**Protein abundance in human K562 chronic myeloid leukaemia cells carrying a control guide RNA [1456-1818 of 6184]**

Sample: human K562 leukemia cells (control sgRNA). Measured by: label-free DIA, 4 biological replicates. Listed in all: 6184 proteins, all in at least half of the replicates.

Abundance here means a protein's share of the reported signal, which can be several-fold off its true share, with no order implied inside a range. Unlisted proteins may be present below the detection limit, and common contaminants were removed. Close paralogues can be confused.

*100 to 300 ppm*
• Long-chain-fatty-acid--CoA ligase 4 (ACSL4/ACSL3)
• Acireductone dioxygenase (ADI1)
• Ankyrin-1 (ANK1)
• AP-1 complex subunit beta-1 (AP1B1)
• ADP-ribosylation factor 6 (ARF6)
• BMP-2-inducible protein kinase (BMP2K)
• Bystin (BYSL)
• Calpain-2 catalytic subunit (CAPN2)
• CCAAT/enhancer-binding protein zeta (CEBPZ)
• Cyclin-dependent kinases regulatory subunit 1 (CKS1B)
• Chloride channel CLIC-like protein 1 (CLCC1)
• ATP-dependent Clp protease proteolytic subunit, mitochondrial (CLPP)
• COP9 signalosome complex subunit 2 (COPS2)
• COP9 signalosome complex subunit 4 (COPS4)
• Cleavage stimulation factor subunit 1 (CSTF1)
• Drebrin (DBN1)
• DDB1- and CUL4-associated factor 13 (DCAF13)
• Dynactin subunit 3 (DCTN3)
• dCTP pyrophosphatase 1 (DCTPP1)
• Probable ATP-dependent RNA helicase DDX46 (DDX46)
• Diablo IAP-binding mitochondrial protein (DIABLO)
• DnaJ homolog subfamily B member 1 (DNAJB1)
• DnaJ homolog subfamily C member 2 (DNAJC2)
• Protein Dr1 (DR1)
• Proteasome adapter and scaffold protein ECM29 (ECPAS)
• Eukaryotic translation initiation factor 2A (EIF2A)
• Endonuclease G, mitochondrial (ENDOG)
• Exosome complex component RRP41 (EXOSC4)
• Mitochondrial fission 1 protein (FIS1)
• FUN14 domain-containing protein 2 (FUNDC2)
• Polypeptide N-acetylgalactosaminyltransferase 9 (GALNT9)
• Gamma-glutamylcyclotransferase (GGCT)
• Glucosamine-6-phosphate deaminase 1 (GNPDA1)
• Golgin subfamily A member 2 (GOLGA2)
• COP9 signalosome complex subunit 1 (GPS1)
• Glutamate-rich WD repeat-containing protein 1 (GRWD1)
• Histone deacetylase 2 (HDAC2)
• Vigilin (HDLBP)
• Hypermethylated in cancer 2 protein (HIC2)
• Heat shock 70 kDa protein 14 (HSPA14)
• Huntingtin-interacting protein K (HYPK)
• Isocitrate dehydrogenase [NAD] subunit gamma, mitochondrial (IDH3G)
• Kinesin-1 heavy chain (KIF5B)
• Glutathione S-transferase LANCL1 (LANCL1)
• Leucine--tRNA ligase, mitochondrial (LARS2)
• Cation-dependent mannose-6-phosphate receptor (M6PR)
• Mitogen-activated protein kinase kinase kinase 19 (MAP3K19)
• NAD-dependent malic enzyme, mitochondrial (ME2)
• Large ribosomal subunit protein uL22m (MRPL22)
• Large ribosomal subunit protein uL24m (MRPL24)
• Large ribosomal subunit protein mL46 (MRPL46)
• Small ribosomal subunit protein mS40 (MRPS18B)
• Monofunctional C1-tetrahydrofolate synthase, mitochondrial (MTHFD1L)
• Metaxin-1 (MTX1)
• Nibrin (NBN)
• Nicastrin (NCSTN)
• NADH dehydrogenase [ubiquinone] 1 alpha subcomplex assembly factor 4 (NDUFAF4)
• Na(+)/H(+) exchange regulatory cofactor NHE-RF1 (NHERF1)
• Diphosphoinositol polyphosphate phosphohydrolase 2 (NUDT4)
• Nuclear pore complex protein Nup133 (NUP133)
• Nucleoporin p54 (NUP54)
• Nuclear pore complex protein Nup98-Nup96 (NUP98)
• Dynamin-like GTPase OPA1, mitochondrial (OPA1)
• Programmed cell death protein 4 (PDCD4)
• Phosphatidylinositol transfer protein beta isoform (PITPNB/PITPNA)
• Multifunctional procollagen lysine hydroxylase and glycosyltransferase LH3 (PLOD3)
• Phosphomevalonate kinase (PMVK)
• Protein PRRC2A (PRRC2A)
• Ras-related protein Rab-8B (RAB8B)
• Retinol dehydrogenase 11 (RDH11)
• Retinol dehydrogenase 13 (RDH13)
• Phosphatidylinositol-3-phosphatase SAC1 (SACM1L)
• Small COPII coat GTPase SAR1B (SAR1B)
• Semaphorin-4C (SEMA4C)
• Endophilin-A2 (SH3GL1)
• ADP/ATP translocase 1 (SLC25A4)
• Gamma-synuclein (SNCG)
• Spectrin beta chain, non-erythrocytic 1 (SPTBN1)
• Signal transducer and activator of transcription 5B (STAT5B)
• Syntaxin-12 (STX12)
• Transducin beta-like protein 3 (TBL3)
• THO complex subunit 1 (THOC1)
• Thimet oligopeptidase (THOP1)
• Tight junction protein 1 (TJP1)
• Transmembrane protein 43 (TMEM43)
• Mitochondrial import receptor subunit TOM34 (TOMM34)
• tRNA-splicing endonuclease subunit Sen15 (TSEN15)
• Ubiquitin-fold modifier-conjugating enzyme 1 (UFC1)
• Vesicle-associated membrane protein 8 (VAMP8)
• Vacuolar protein sorting-associated protein 11 homolog (VPS11)
• WD repeat-containing protein 18 (WDR18)

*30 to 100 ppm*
• Alanine--tRNA ligase, mitochondrial (AARS2)
• ATP-binding cassette sub-family F member 3 (ABCF3)
• 3-ketoacyl-CoA thiolase, peroxisomal (ACAA1)
• Adenosine kinase (ADK)
• Adenylosuccinate lyase (ADSL)
• ATPase family gene 2 protein homolog A (AFG2A)
• Adenylate kinase isoenzyme 1 (AK1)
• Adenylate kinase isoenzyme 6 (AK6)
• Aldehyde dehydrogenase 1A1 (ALDH1A1)
• Aldehyde dehydrogenase X, mitochondrial (ALDH1B1)
• Delta-1-pyrroline-5-carboxylate dehydrogenase, mitochondrial (ALDH4A1)
• Annexin A3 (ANXA3)
• DNA dC->dU-editing enzyme APOBEC-3C (APOBEC3C)
• RNA helicase aquarius (AQR)
• Rho GTPase-activating protein 1 (ARHGAP1)
• ADP-ribosylation factor-like protein 2 (ARL2)
• ATPase family AAA domain-containing protein 3B (ATAD3B)
• Phospholipid-transporting ATPase IG (ATP11C)
• V-type proton ATPase 116 kDa subunit a 1 (ATP6V0A1)
• V-type proton ATPase subunit C 1 (ATP6V1C1)
• V-type proton ATPase subunit G 1 (ATP6V1G1)
• Apoptosis regulator BAX (BAX)
• BH3-interacting domain death agonist (BID)
• Bromodomain-containing protein 4 (BRD4)
• UPF0696 protein C11orf68 (C11orf68)
• Splicing factor C9orf78 (C9orf78)
• F-actin-capping protein subunit alpha-2 (CAPZA2)
• Caveolae-associated protein 1 (CAVIN1)
• Coiled-coil domain-containing protein 124 (CCDC124)
• Coiled-coil domain-containing protein 6 (CCDC6)
• Cyclin-A2 (CCNA2)
• CD59 glycoprotein (CD59)
• Translation initiation factor eIF2 assembly protein (CDC123)
• Ceramide synthase 2 (CERS2)
• Cilia- and flagella-associated protein 20 (CFAP20)
• Charged multivesicular body protein 1a (CHMP1A)
• Charged multivesicular body protein 5 (CHMP5)
• Calcineurin B homologous protein 1 (CHP1)
• Chloride intracellular channel protein 2 (CLIC2)
• ATP-dependent clpX-like chaperone, mitochondrial (CLPX)
• COP9 signalosome complex subunit 3 (COPS3)
• COP9 signalosome complex subunit 6 (COPS6)
• Coronin-1A (CORO1A)
• Coronin-7 (CORO7)
• Cytochrome c oxidase subunit 7A2, mitochondrial (COX7A2)
• Oxygen-dependent coproporphyrinogen-III oxidase, mitochondrial (CPOX)
• Cleavage and polyadenylation specificity factor subunit 4 (CPSF4)
• Cullin-1 (CUL1)
• NADH-cytochrome b5 reductase 1 (CYB5R1)
• CYFIP-related Rac1 interactor B (CYRIB)
• Death-associated protein 1 (DAP)
• Drebrin-like protein (DBNL)
• Probable ATP-dependent RNA helicase DDX27 (DDX27)
• Delta(24)-sterol reductase (DHCR24)
• Dihydrofolate reductase (DHFR)
• Dehydrogenase/reductase SDR family member 11 (DHRS11)
• Protein diaphanous homolog 3 (DIAPH3)
• DnaJ homolog subfamily A member 1 (DNAJA1)
• Etoposide-induced protein 2.4 homolog (EI24)
• ER membrane protein complex subunit 2 (EMC2)
• GTPase Era, mitochondrial (ERAL1)
• Endoplasmic reticulum lectin 1 (ERLEC1)
• Erlin-2 (ERLIN2)
• Extended synaptotagmin-2 (ESYT2)
• Exosome complex component 10 (EXOSC10)
• Exosome complex component RRP46 (EXOSC5)
• Protein FAM162A (FAM162A)
• Protein FAM50A (FAM50A)
• Protein FAM83A (FAM83A)
• FK506-binding protein 15 (FKBP15)
• Forkhead box protein K1 (FOXK1)
• Polypeptide N-acetylgalactosaminyltransferase 5 (GALNT5)
• Gamma-glutamyl hydrolase (GGH)
• Glutaminase kidney isoform, mitochondrial (GLS)
• Glutamine synthetase (GLUL)
• Guanine nucleotide-binding protein-like 1 (GNL1)
• GRB2-related adapter protein 2 (GRAP2)
• General transcription factor IIF subunit 1 (GTF2F1)
• General transcription factor IIF subunit 2 (GTF2F2)
• General transcription factor IIH subunit 2 (GTF2H2)
• Glycogenin-1 (GYG1)
• Histone H2A type 1-B/E (H2AC4/H2AC25)
• Hepatoma-derived growth factor-related protein 2 (HDGFL2)
• Beta-hexosaminidase subunit alpha (HEXA)
• Hepatocyte growth factor-regulated tyrosine kinase substrate (HGS)
• Hexokinase-2 (HK2)
• High mobility group nucleosome-binding domain-containing protein 4 (HMGN4)
• Hyaluronan mediated motility receptor (HMMR)
• Heterogeneous nuclear ribonucleoprotein H2 (HNRNPH2)
• Hippocalcin-like protein 1 (HPCAL1)
• Inactive hydroxysteroid dehydrogenase-like protein 1 (HSDL1)
• Heat shock 70 kDa protein 4L (HSPA4L)
• 17S U2 SnRNP complex component HTATSF1 (HTATSF1)
• Serine protease HTRA2, mitochondrial (HTRA2)
• E3 ubiquitin-protein ligase HUWE1 (HUWE1)
• Cation-independent mannose-6-phosphate receptor (IGF2R)
• U3 small nucleolar ribonucleoprotein protein IMP3 (IMP3)
• U3 small nucleolar ribonucleoprotein protein IMP4 (IMP4)
• Inosine-5'-monophosphate dehydrogenase 1 (IMPDH1)
• Importin-9 (IPO9)
• Inosine triphosphate pyrophosphatase (ITPA)
• Protein IWS1 homolog (IWS1)
• Importin subunit alpha-3 (KPNA4)
• Ragulator complex protein LAMTOR2 (LAMTOR2)
• LIM and senescent cell antigen-like-containing domain protein 1 (LIMS1)
• Acyl-protein thioesterase 2 (LYPLA2)
• Lysophospholipase-like protein 1 (LYPLAL1)
• Protein LZIC (LZIC)
• ADP-ribose glycohydrolase MACROD1 (MACROD1)
• Microtubule-associated protein 1B (MAP1B)
• Methylcrotonoyl-CoA carboxylase beta chain, mitochondrial (MCCC2)
• 7SK snRNA methylphosphate capping enzyme (MEPCE)
• LRP chaperone MESD (MESD)
• tRNA (guanine-N(7)-)-methyltransferase (METTL1)
• Microfibrillar-associated protein 1 (MFAP1)
• Malectin (MLEC)
• Mannosyl-oligosaccharide glucosidase (MOGS)
• Mitochondrial pyruvate carrier 1 (MPC1)
• Large ribosomal subunit protein bL17m (MRPL17)
• Large ribosomal subunit protein mL37 (MRPL37)
• Large ribosomal subunit protein mL40 (MRPL40)
• Large ribosomal subunit protein mL53 (MRPL53)
• Small ribosomal subunit protein bS16m (MRPS16)
• Small ribosomal subunit protein uS2m (MRPS2)
• Small ribosomal subunit protein mS22 (MRPS22)
• Small ribosomal subunit protein mS27 (MRPS27)
• Small ribosomal subunit protein bS1m (MRPS28)
• Small ribosomal subunit protein mS31 (MRPS31)
• Small ribosomal subunit protein mS34 (MRPS34)
• Small ribosomal subunit protein bS6m (MRPS6)
• Ribosome-recycling factor, mitochondrial (MRRF)
• NADH-ubiquinone oxidoreductase chain 4 (MT-ND4)
• Poly(A) RNA polymerase, mitochondrial (MTPAP)
• Metaxin-2 (MTX2)
• Asparaginyl-tRNA synthetase (NARS2)
• Condensin complex subunit 1 (NCAPD2)
• Condensin complex subunit 3 (NCAPG)
• NADH dehydrogenase [ubiquinone] 1 alpha subcomplex subunit 10, mitochondrial (NDUFA10)
• NADH dehydrogenase [ubiquinone] 1 alpha subcomplex subunit 8 (NDUFA8)
• NADH dehydrogenase [ubiquinone] 1 beta subcomplex subunit 5, mitochondrial (NDUFB5)
• NADH dehydrogenase [ubiquinone] 1 beta subcomplex subunit 9 (NDUFB9)
• NADH dehydrogenase [ubiquinone] iron-sulfur protein 5 (NDUFS5)
• NADH dehydrogenase [ubiquinone] iron-sulfur protein 7, mitochondrial (NDUFS7)
• NADH dehydrogenase [ubiquinone] iron-sulfur protein 8, mitochondrial (NDUFS8)
• Adaptin ear-binding coat-associated protein 2 (NECAP2)
• 60S ribosome subunit biogenesis protein NIP7 homolog (NIP7)
• NF-kappa-B-repressing factor (NKRF)
• Nucleolar complex protein 4 homolog (NOC4L)
• U3 small nucleolar RNA-associated protein NOL7 (NOL7)
• Nucleolar protein 14 (NOP14)
• Ribosome biogenesis protein NSA2 homolog (NSA2)
• Nuclear pore complex protein Nup50 (NUP50)
• Nuclear pore complex protein Nup88 (NUP88)
• tRNA N6-adenosine threonylcarbamoyltransferase (OSGEP)
• Mitochondrial inner membrane protein OXA1L (OXA1L)
• Platelet-activating factor acetylhydrolase IB subunit alpha2 (PAFAH1B2)
• Pterin-4-alpha-carbinolamine dehydratase (PCBD1)
• Protocadherin alpha-10 (PCDHA10)
• Prefoldin subunit 5 (PFDN5)
• Putative phospholipase B-like 2 (PLBD2)
• 5'-3' exonuclease PLD3 (PLD3)
• Pleiotropic regulator 1 (PLRG1)
• Phospholipid scramblase 1 (PLSCR1)
• Polymerase delta-interacting protein 2 (POLDIP2)
• DNA polymerase epsilon subunit 3 (POLE3)
• DNA-directed RNA polymerase I subunit RPA34 (POLR1G)
• Protein phosphatase methylesterase 1 (PPME1)
• Protein phosphatase 1 regulatory subunit 14A (PPP1R14A)
• Protein phosphatase 1 regulatory subunit 7 (PPP1R7)
• Serine/threonine-protein phosphatase 2A 56 kDa regulatory subunit gamma isoform (PPP2R5C/PPP2R5D)
• Serine/threonine-protein phosphatase 5 (PPP5C)
• Serine/threonine-protein phosphatase 6 regulatory subunit 3 (PPP6R3)
• Palmitoyl-protein thioesterase 1 (PPT1)
• Prolyl endopeptidase (PREP)
• U4/U6 small nuclear ribonucleoprotein Prp3 (PRPF3)
• Pre-mRNA-splicing factor 38A (PRPF38A)
• Protein PRRC2C (PRRC2C)
• 26S proteasome non-ATPase regulatory subunit 9 (PSMD9)
• Proteasome assembly chaperone 1 (PSMG1)
• Receptor-type tyrosine-protein phosphatase C (PTPRC)
• Peptidyl-tRNA hydrolase 2, mitochondrial (PTRH2)
• Periodic tryptophan protein 2 homolog (PWP2)
• Partner of Y14 and mago (PYM1)
• Queuosine 5'-phosphate N-glycosylase/hydrolase (QNG1)
• Ras-related protein Rab-8A (RAB8A)
• Rab-like protein 6 (RABL6)
• mRNA export factor RAE1 (RAE1)
• Ras-related protein Ral-A (RALA)
• Ras-related protein Ral-B (RALB)
• Pre-mRNA-splicing factor RBM22 (RBM22)
• RNA 3'-terminal phosphate cyclase-like protein (RCL1)
• Transcription factor p65 (RELA)
• Protein RER1 (RER1)
• GTP-binding protein Rheb (RHEB)
• Reactive oxygen species modulator 1 (ROMO1)
• RNA polymerase II-associated protein 3 (RPAP3)
• Regulation of nuclear pre-mRNA domain-containing protein 1B (RPRD1B)
• Ras-related GTP-binding protein A (RRAGA)
• Ribosomal RNA processing protein 1 homolog B (RRP1B)
• Ribosomal RNA-processing protein 8 (RRP8)
• Scaffold attachment factor B2 (SAFB2)
• Sorting and assembly machinery component 50 homolog (SAMM50)
• Serine--tRNA ligase, mitochondrial (SARS2)
• Scavenger receptor class B member 1 (SCARB1)
• Saccharopine dehydrogenase-like oxidoreductase (SCCPDH)
• Stearoyl-CoA desaturase (SCD)
• Protein SCO1 homolog, mitochondrial (SCO1)
• Translocation protein SEC62 (SEC62)
• Nucleoporin SEH1 (SEH1L)
• Septin-5 (SEPTIN5)
• SH3 domain-binding glutamic acid-rich protein (SH3BGR)
• Adapter SH3BGRL (SH3BGRL)
• Endophilin-B2 (SH3GLB2)
• Mitochondrial dicarboxylate carrier (SLC25A10)
• Structural maintenance of chromosomes flexible hinge domain-containing protein 1 (SMCHD1)
• Nonsense-mediated mRNA decay factor SMG9 (SMG9)
• Sorting nexin-1 (SNX1)
• Sorting nexin-2 (SNX2)
• Sorting nexin-5 (SNX5)
• Sortilin (SORT1)
• Signal recognition particle subunit SRP72 (SRP72)
• SRSF protein kinase 1 (SRPK1)
• Translocon-associated protein subunit delta (SSR4)
• Cohesin subunit SA-2 (STAG2)
• Stromal interaction molecule 1 (STIM1)
• Succinate--CoA ligase [ADP-forming] subunit beta, mitochondrial (SUCLA2)
• Succinate--CoA ligase [GDP-forming] subunit beta, mitochondrial (SUCLG2)
• Sulfotransferase 1A1 (SULT1A1)
• Inactive C-alpha-formylglycine-generating enzyme 2 (SUMF2)
• ATP-dependent RNA helicase SUPV3L1, mitochondrial (SUPV3L1)
• Synapse-associated protein 1 (SYAP1)
• Threonine--tRNA ligase, mitochondrial (TARS2)
• Tubulin-folding cofactor B (TBCB)
• Transducin beta-like protein 2 (TBL2)
• THO complex subunit 3 (THOC3)
• Mitochondrial import inner membrane translocase subunit Tim17-B (TIMM17B)
• Mitochondrial import inner membrane translocase subunit Tim23 (TIMM23)
• Toll-like receptor 3 (TLR3)
• Transmembrane 9 superfamily member 3 (TM9SF3)
• Transmembrane emp24 domain-containing protein 5 (TMED5)
• Transmembrane protein 184A (TMEM184A)
• Tropomodulin-3 (TMOD3)
• Thiol S-methyltransferase TMT1A (TMT1A)
• Transmembrane and ubiquitin-like domain-containing protein 1 (TMUB1)
• Thiopurine S-methyltransferase (TPMT)
• E3 ubiquitin/ISG15 ligase TRIM25 (TRIM25)
• Thyroid receptor-interacting protein 6 (TRIP6)
• tRNA (guanine(26)-N(2))-dimethyltransferase (TRMT1)
• Translocator protein (TSPO)
• Tubulin gamma-1 chain (TUBG1)
• Terminal uridylyltransferase 7 (TUT7)
• Twinfilin-2 (TWF2)
• Ubiquitin-associated protein 2-like (UBAP2L)
• Ubiquitin-conjugating enzyme E2 A (UBE2A)
• Ubiquitin-conjugating enzyme E2 E1 (UBE2E1/UBE2E3/UBE2E2)
• Ubiquitin-like protein 4A (UBL4A)
• Ubiquitin-like domain-containing CTD phosphatase 1 (UBLCP1)
• Ubiquitin carboxyl-terminal hydrolase 48 (USP48)
• U3 small nucleolar RNA-associated protein 18 homolog (UTP18)
• Vesicle-associated membrane protein 7 (VAMP7)
• Vacuolar protein sorting-associated protein 4A (VPS4A)
• WW domain-binding protein 2 (WBP2)
• WD repeat-containing protein 43 (WDR43)
• WD repeat-containing protein 44 (WDR44)
• WD repeat-containing protein 82 (WDR82)
• DNA repair protein XRCC1 (XRCC1)
• ATP-dependent zinc metalloprotease YME1L1 (YME1L1)
• Zinc finger CCCH domain-containing protein 11A (ZC3H11A)
• Zinc finger CCCH domain-containing protein 18 (ZC3H18)
• Zinc finger CCHC domain-containing protein 8 (ZCCHC8)
• Cytoplasmic 60S subunit biogenesis factor ZNF622 (ZNF622)
• Zinc finger protein ZPR1 (ZPR1)